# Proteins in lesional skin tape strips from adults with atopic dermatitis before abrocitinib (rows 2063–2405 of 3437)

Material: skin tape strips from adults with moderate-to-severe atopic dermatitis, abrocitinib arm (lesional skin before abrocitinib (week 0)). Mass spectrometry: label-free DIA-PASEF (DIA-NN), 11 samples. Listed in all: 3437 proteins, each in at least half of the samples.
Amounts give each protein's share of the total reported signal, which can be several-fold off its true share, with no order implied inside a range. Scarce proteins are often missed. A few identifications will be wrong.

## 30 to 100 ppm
ABHD17B (Alpha/beta hydrolase domain-containing protein 17B)
AFG2A (ATPase family gene 2 protein homolog A)
AKR1B1 (Aldo-keto reductase family 1 member B1)
AKTIP (AKT-interacting protein)
ANO10 (Anoctamin-10)
ARFGEF1 (Brefeldin A-inhibited guanine nucleotide-exchange protein 1)
ARL3 (ADP-ribosylation factor-like protein 3)
B4GALT4 (Beta-1,4-galactosyltransferase 4)
BDH2 (Dehydrogenase/reductase SDR family member 6)
CARM1 (Histone-arginine methyltransferase CARM1)
CES2 (Cocaine esterase)
CNOT1 (CCR4-NOT transcription complex subunit 1)
COMMD3 (COMM domain-containing protein 3)
CPE (Carboxypeptidase E)
CPTP (Ceramide-1-phosphate transfer protein)
CRYBG2 (Beta/gamma crystallin domain-containing protein 2)
DERL1 (Derlin-1)
DIABLO (Diablo IAP-binding mitochondrial protein)
DLG1 (Disks large homolog 1)
ECI1 (Enoyl-CoA delta isomerase 1, mitochondrial)
ELOVL1 (Very long chain fatty acid elongase 1)
EMC7 (Endoplasmic reticulum membrane protein complex subunit 7)
EXOC7 (Exocyst complex component 7)
EXOSC7 (Exosome complex component RRP42)
FAM83G (Protein FAM83G)
GAK (Cyclin-G-associated kinase)
GALNT1 (Polypeptide N-acetylgalactosaminyltransferase 1)
GAPVD1 (GTPase-activating protein and VPS9 domain-containing protein 1)
GATD1 (Glutamine amidotransferase-like class 1 domain-containing protein 1)
GRIPAP1 (GRIP1-associated protein 1)
GSK3B (Glycogen synthase kinase-3 beta)
IDI1 (Isopentenyl-diphosphate Delta-isomerase 1)
IGHV3-74 (Immunoglobulin heavy variable 3-74)
IMMT (MICOS complex subunit MIC60)
INPP1 (Inositol polyphosphate 1-phosphatase)
KRT71 (Keratin, type II cytoskeletal 71)
KRT84 (Keratin, type II cuticular Hb4)
LBR (Delta(14)-sterol reductase LBR)
LRRFIP2 (Leucine-rich repeat flightless-interacting protein 2)
MGST3 (Glutathione S-transferase 3, mitochondrial)
MPP7 (MAGUK p55 subfamily member 7)
NAA50 (N-alpha-acetyltransferase 50)
NECAP2 (Adaptin ear-binding coat-associated protein 2)
NUDT4 (Diphosphoinositol polyphosphate phosphohydrolase 2)
NUP188 (Nucleoporin NUP188)
NUP210 (Nuclear pore membrane glycoprotein 210)
OS9 (Protein OS-9)
PFDN4 (Prefoldin subunit 4)
POLR1C (DNA-directed RNA polymerases I and III subunit RPAC1)
PPME1 (Protein phosphatase methylesterase 1)
PRRC1 (Protein PRRC1)
PTPN11 (Tyrosine-protein phosphatase non-receptor type 11)
PTPN23 (Tyrosine-protein phosphatase non-receptor type 23)
RAB11FIP1 (Rab11 family-interacting protein 1)
RAC2 (Ras-related C3 botulinum toxin substrate 2)
REL (Proto-oncogene c-Rel)
RHOG (Rho-related GTP-binding protein RhoG)
RPL37A (Large ribosomal subunit protein eL43)
SERPINB10 (Serpin B10)
SHC1 (SHC-transforming protein 1)
SHMT1 (Serine hydroxymethyltransferase, cytosolic)
SLC5A1 (Sodium/glucose cotransporter 1)
SNAPIN (SNARE-associated protein Snapin)
SRPRA (Signal recognition particle receptor subunit alpha)
SRRM1 (Serine/arginine repetitive matrix protein 1)
SRRM2 (Serine/arginine repetitive matrix protein 2)
ST13P5 (Putative protein FAM10A5)
STRIP1 (Striatin-interacting protein 1)
TIMM13 (Mitochondrial import inner membrane translocase subunit Tim13)
TKFC (Triokinase/FMN cyclase)
TOM1L1 (TOM1-like protein 1)
TRAPPC8 (Trafficking protein particle complex subunit 8)
TRIP12 (E3 ubiquitin-protein ligase TRIP12)
UPP1 (Uridine phosphorylase 1)
WASHC5 (WASH complex subunit 5)

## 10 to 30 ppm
ABCF2 (ATP-binding cassette sub-family F member 2)
ACAA2 (3-ketoacyl-CoA thiolase, mitochondrial)
ACSL3 (Fatty acid CoA ligase Acsl3)
ADAR (Double-stranded RNA-specific adenosine deaminase)
ADI1 (Acireductone dioxygenase)
AFG3L2 (Mitochondrial inner membrane m-AAA protease component AFG3L2)
AGPS (Alkyldihydroxyacetonephosphate synthase, peroxisomal)
AHSA1 (Activator of 90 kDa heat shock protein ATPase homolog 1)
AKR1C2 (Aldo-keto reductase family 1 member C2)
ALOX5AP (Arachidonate 5-lipoxygenase-activating protein)
ANK3 (Ankyrin-3)
ARAP2 (Arf-GAP with Rho-GAP domain, ANK repeat and PH domain-containing protein 2)
ARHGAP32 (Rho GTPase-activating protein 32)
ARHGEF7 (Rho guanine nucleotide exchange factor 7)
ASCC2 (Activating signal cointegrator 1 complex subunit 2)
ATOX1 (Copper transport protein ATOX1)
ATP12A (Potassium-transporting ATPase alpha chain 2)
ATP5MK (ATP synthase F(0) complex subunit k, mitochondrial)
BAK1 (Bcl-2 homologous antagonist/killer)
BTD (Biotinidase)
C1QA (Complement C1q subcomponent subunit A)
CAMK1D (Calcium/calmodulin-dependent protein kinase type 1D)
CAPN7 (Calpain-7)
CASK (Peripheral plasma membrane protein CASK)
CASP7 (Caspase-7)
CAVIN1 (Caveolae-associated protein 1)
CCDC120 (Coiled-coil domain-containing protein 120)
CCDC186 (Coiled-coil domain-containing protein 186)
CCDC22 (Coiled-coil domain-containing protein 22)
CD1C (T-cell surface glycoprotein CD1c)
CD2AP (CD2-associated protein)
CDIPT (CDP-diacylglycerol--inositol 3-phosphatidyltransferase)
CDK11B (Cyclin-dependent kinase 11B)
CDK5RAP3 (CDK5 regulatory subunit-associated protein 3)
CFP (Properdin)
CHD4 (Chromodomain-helicase-DNA-binding protein 4)
CHKB (Choline/ethanolamine kinase)
CHMP3 (Charged multivesicular body protein 3)
CIAO1 (Probable cytosolic iron-sulfur protein assembly protein CIAO1)
CNN3 (Calponin-3)
COPS7A (COP9 signalosome complex subunit 7a)
CPEB4 (Cytoplasmic polyadenylation element-binding protein 4)
CPN1 (Carboxypeptidase N catalytic chain)
CPSF7 (Cleavage and polyadenylation specificity factor subunit 7)
CTBS (Di-N-acetylchitobiase)
CUL5 (Cullin-5)
CYP2R1 (Vitamin D 25-hydroxylase)
CYRIB (CYFIP-related Rac1 interactor B)
CYTH1 (Cytohesin-1)
DAPP1 (Dual adapter for phosphotyrosine and 3-phosphotyrosine and 3-phosphoinositide)
DCTN5 (Dynactin subunit 5)
DDX23 (Probable ATP-dependent RNA helicase DDX23)
DENND4C (DENN domain-containing protein 4C)
DHX29 (ATP-dependent RNA helicase DHX29)
DIS3 (Exosome complex exonuclease RRP44)
DLGAP4 (Disks large-associated protein 4)
DNAJA2 (DnaJ homolog subfamily A member 2)
DTX3L (E3 ubiquitin-protein ligase DTX3L)
DUSP3 (Dual specificity protein phosphatase 3)
EDC4 (Enhancer of mRNA-decapping protein 4)
ELL (RNA polymerase II elongation factor ELL)
ELMOD2 (ELMO domain-containing protein 2)
ELOC (Elongin-C)
EMC4 (ER membrane protein complex subunit 4)
EPN2 (Epsin-2)
EPN3 (Epsin-3)
EPX (Eosinophil peroxidase)
ERGIC3 (Endoplasmic reticulum-Golgi intermediate compartment protein 3)
ERLEC1 (Endoplasmic reticulum lectin 1)
ESRP2 (Epithelial splicing regulatory protein 2)
ESYT2 (Extended synaptotagmin-2)
EXOC1 (Exocyst complex component 1)
EXOC8 (Exocyst complex component 8)
FAM3C (Protein FAM3C)
FBXL18 (F-box/LRR-repeat protein 18)
FBXO3 (F-box only protein 3)
FBXO45 (F-box/SPRY domain-containing protein 1)
FCGR3A (Low affinity immunoglobulin gamma Fc region receptor III-A)
FCHO2 (F-BAR domain only protein 2)
FCN3 (Ficolin-3)
FDFT1 (Squalene synthase)
FHIP1A (FHF complex subunit HOOK-interacting protein 1A)
FIP1L1 (Pre-mRNA 3'-end-processing factor FIP1)
FLOT1 (Flotillin-1)
FMR1 (Fragile X messenger ribonucleoprotein 1)
FUBP3 (Far upstream element-binding protein 3)
GBF1 (Golgi-specific brefeldin A-resistance guanine nucleotide exchange factor 1)
GGT6 (Glutathione hydrolase 6)
GK (Glycerol kinase)
GMPPA (Mannose-1-phosphate guanylyltransferase regulatory subunit alpha)
GOLGB1 (Golgin subfamily B member 1)
H1-0 (Histone H1.0)
HAT1 (Histone acetyltransferase type B catalytic subunit)
HIBCH (3-hydroxyisobutyryl-CoA hydrolase, mitochondrial)
HK3 (Hexokinase-3)
HLA-E (HLA class I histocompatibility antigen, alpha chain E)
HSPA14 (Heat shock 70 kDa protein 14)
HSPBP1 (Hsp70-binding protein 1)
HTT (Huntingtin)
IFFO2 (Intermediate filament family orphan 2)
IGF2R (Cation-independent mannose-6-phosphate receptor)
IGHV3-15 (Immunoglobulin heavy variable 3-15)
IGKV2-29 (Immunoglobulin kappa variable 2-29)
IL1R2 (Interleukin-1 receptor type 2)
IPO11 (Importin-11)
ISG15 (Ubiquitin-like protein ISG15)
ITSN2 (Intersectin-2)
KLHL18 (Kelch-like protein 18)
KRT73 (Keratin, type II cytoskeletal 73)
LACRT (Extracellular glycoprotein lacritin)
LANCL2 (LanC-like protein 2)
LBP (Lipopolysaccharide-binding protein)
LEMD2 (LEM domain-containing protein 2)
LIMS1 (LIM and senescent cell antigen-like-containing domain protein 1)
LIPA (Lysosomal acid lipase/cholesteryl ester hydrolase)
LPCAT2 (Lysophosphatidylcholine acyltransferase 2)
LRP10 (Low-density lipoprotein receptor-related protein 10)
LRRC20 (Leucine-rich repeat-containing protein 20)
LRSAM1 (E3 ubiquitin-protein ligase LRSAM1)
LSM6 (U6 snRNA-associated Sm-like protein LSm6)
LYPLA2 (Acyl-protein thioesterase 2)
MAP7D1 (MAP7 domain-containing protein 1)
MARK2 (Serine/threonine-protein kinase MARK2)
MCEMP1 (Mast cell-expressed membrane protein 1)
ME2 (NAD-dependent malic enzyme, mitochondrial)
MEAK7 (MTOR-associated protein MEAK7)
MESD (LRP chaperone MESD)
METAP1 (Methionine aminopeptidase 1)
MFGE8 (Lactadherin)
MICAL1 ([F-actin]-monooxygenase MICAL1)
MICALL1 (MICAL-like protein 1)
MINK1 (Misshapen-like kinase 1)
MMADHC (Cobalamin trafficking protein CblD)
MMP12 (Macrophage metalloelastase)
MMP8 (Neutrophil collagenase)
MOSPD2 (Motile sperm domain-containing protein 2)
MRE11 (Double-strand break repair protein MRE11)
MTM1 (Myotubularin)
MTREX (Exosome RNA helicase MTR4)
MX2 (Interferon-induced GTP-binding protein Mx2)
MYZAP (Myocardial zonula adherens protein)
NAA25 (N-alpha-acetyltransferase 25, NatB auxiliary subunit)
NAXD (ATP-dependent (S)-NAD(P)H-hydrate dehydratase)
NCF1B/NCF1 (Putative neutrophil cytosol factor 1B)
NCLN (BOS complex subunit NCLN)
NDUFA9 (NADH dehydrogenase [ubiquinone] 1 alpha subcomplex subunit 9, mitochondrial)
NDUFB1 (NADH dehydrogenase [ubiquinone] 1 beta subcomplex subunit 1)
NEDD4 (E3 ubiquitin-protein ligase NEDD4)
NEK7 (Serine/threonine-protein kinase Nek7)
NEMF (Ribosome quality control complex subunit NEMF)
NIBAN1 (Protein Niban 1)
NKPD1 (NTPase KAP family P-loop domain-containing protein 1)
NPTN (Neuroplastin)
NRBP1 (Nuclear receptor-binding protein)
NT5C (5'(3')-deoxyribonucleotidase, cytosolic type)
NUDCD1 (NudC domain-containing protein 1)
NUDT16 (U8 snoRNA-decapping enzyme)
NUP155 (Nuclear pore complex protein Nup155)
NUP88 (Nuclear pore complex protein Nup88)
NXN (Nucleoredoxin)
OGA (Protein O-GlcNAcase)
OSBP (Oxysterol-binding protein 1)
PAAF1 (Proteasomal ATPase-associated factor 1)
PDE12 (2',5'-phosphodiesterase 12)
PDLIM7 (PDZ and LIM domain protein 7)
PELO (Protein pelota homolog)
PGLYRP2 (N-acetylmuramoyl-L-alanine amidase)
PGM3 (Phosphoacetylglucosamine mutase)
PHLDB3 (Pleckstrin homology-like domain family B member 3)
PIP4K2C (Phosphatidylinositol 5-phosphate 4-kinase type-2 gamma)
PLCH1 (1-phosphatidylinositol 4,5-bisphosphate phosphodiesterase eta-1)
PLEKHA1 (Pleckstrin homology domain-containing family A member 1)
PNPO (Pyridoxine-5'-phosphate oxidase)
POSTN (Periostin)
PPAT (Amidophosphoribosyltransferase)
PPIL1 (Peptidyl-prolyl cis-trans isomerase-like 1)
PPP2R1B (Serine/threonine-protein phosphatase 2A 65 kDa regulatory subunit A beta isoform)
PPP2R5C (Serine/threonine-protein phosphatase 2A 56 kDa regulatory subunit gamma isoform)
PPP2R5E (Serine/threonine-protein phosphatase 2A 56 kDa regulatory subunit epsilon isoform)
PPP4R3A (Serine/threonine-protein phosphatase 4 regulatory subunit 3A)
PPP6R3 (Serine/threonine-protein phosphatase 6 regulatory subunit 3)
PRDM1 (PR domain zinc finger protein 1)
PREB (Guanine nucleotide-exchange factor SEC12)
PRKAG1 (5'-AMP-activated protein kinase subunit gamma-1)
PRKCI (Protein kinase C iota type)
PRKRA (Interferon-inducible double-stranded RNA-dependent protein kinase activator A)
PRPF4 (U4/U6 small nuclear ribonucleoprotein Prp4)
PRPF40A (Pre-mRNA-processing factor 40 homolog A)
PRPSAP1 (Phosphoribosyl pyrophosphate synthase-associated protein 1)
PTPRC (Receptor-type tyrosine-protein phosphatase C)
PTRHD1 (Putative peptidyl-tRNA hydrolase PTRHD1)
PUF60 (Poly(U)-binding-splicing factor PUF60)
PYCR3 (Pyrroline-5-carboxylate reductase 3)
RAB8A (Ras-related protein Rab-8A)
RAD50 (DNA repair protein RAD50)
RALGAPB (Ral GTPase-activating protein subunit beta)
RANBP9 (Ran-binding protein 9)
RAP1GDS1 (Rap1 GTPase-GDP dissociation stimulator 1)
RELA (Transcription factor p65)
RHEB (GTP-binding protein Rheb)
RIPK1 (Receptor-interacting serine/threonine-protein kinase 1)
RNASET2 (Ribonuclease T2)
RNF213 (E3 ubiquitin-protein ligase RNF213)
RNPS1 (RNA-binding protein with serine-rich domain 1)
RPRD1B (Regulation of nuclear pre-mRNA domain-containing protein 1B)
RRM1 (Ribonucleoside-diphosphate reductase large subunit)
RSL1D1 (Ribosomal L1 domain-containing protein 1)
RSU1 (Ras suppressor protein 1)
SCYL2 (SCY1-like protein 2)
SEC16A (Protein transport protein Sec16A)
SEH1L (Nucleoporin SEH1)
SEL1L (Protein sel-1 homolog 1)
SERPINA7 (Thyroxine-binding globulin)
SERPINH1 (Serpin H1)
SESN2 (Sestrin-2)
SFXN3 (Sideroflexin-3)
SKIC3 (Superkiller complex protein 3)
SMAP1 (Stromal membrane-associated protein 1)
SMAP2 (Stromal membrane-associated protein 2)
SMOX (Spermine oxidase)
SNF8 (Vacuolar-sorting protein SNF8)
SNRPF (Small nuclear ribonucleoprotein F)
SNX2 (Sorting nexin-2)
SNX3 (Sorting nexin-3)
SOWAHC (Ankyrin repeat domain-containing protein SOWAHC)
SRP14 (Signal recognition particle 14 kDa protein)
STARD5 (StAR-related lipid transfer protein 5)
STEAP4 (Metalloreductase STEAP4)
STING1 (Stimulator of interferon genes protein)
STOML2 (Stomatin-like protein 2, mitochondrial)
STXBP3 (Syntaxin-binding protein 3)
SUCLG1 (Succinate--CoA ligase [ADP/GDP-forming] subunit alpha, mitochondrial)
SUCLG2 (Succinate--CoA ligase [GDP-forming] subunit beta, mitochondrial)
SUN2 (SUN domain-containing protein 2)
SUPT5H (Transcription elongation factor SPT5)
SVIL (Supervillin)
SWAP70 (Switch-associated protein 70)
SYK (Tyrosine-protein kinase SYK)
SYVN1 (E3 ubiquitin-protein ligase synoviolin)
TBC1D22A (TBC1 domain family member 22A)
TFRC (Transferrin receptor protein 1)
TMEM106B (Transmembrane protein 106B)
TMEM79 (Transmembrane protein 79)
TNIP1 (TNFAIP3-interacting protein 1)
TOP2B (DNA topoisomerase 2-beta)
TP53I3 (Quinone oxidoreductase PIG3)
TPMT (Thiopurine S-methyltransferase)
TPR (Nucleoprotein TPR)
TRIM21 (E3 ubiquitin-protein ligase TRIM21)
TRPM4 (Transient receptor potential cation channel subfamily M member 4)
TTC39A (Tetratricopeptide repeat protein 39A)
UBA2 (SUMO-activating enzyme subunit 2)
UBE3C (Ubiquitin-protein ligase E3C)
UBE4A (Ubiquitin conjugation factor E4 A)
UBLCP1 (Ubiquitin-like domain-containing CTD phosphatase 1)
UEVLD (Ubiquitin-conjugating enzyme E2 variant 3)
UROD (Uroporphyrinogen decarboxylase)
VAPB (Vesicle-associated membrane protein-associated protein B/C)
VASP (Vasodilator-stimulated phosphoprotein)
VPS11 (Vacuolar protein sorting-associated protein 11 homolog)
VPS45 (Vacuolar protein sorting-associated protein 45)
VPS51 (Vacuolar protein sorting-associated protein 51 homolog)
WDR11 (WD repeat-containing protein 11)
WDR43 (WD repeat-containing protein 43)
WDR5 (WD repeat-containing protein 5)
ZG16B (Pancreatic adenocarcinoma up-regulated factor)
ZYX (Zyxin)
ZZEF1 (Zinc finger ZZ-type and EF-hand domain-containing protein 1)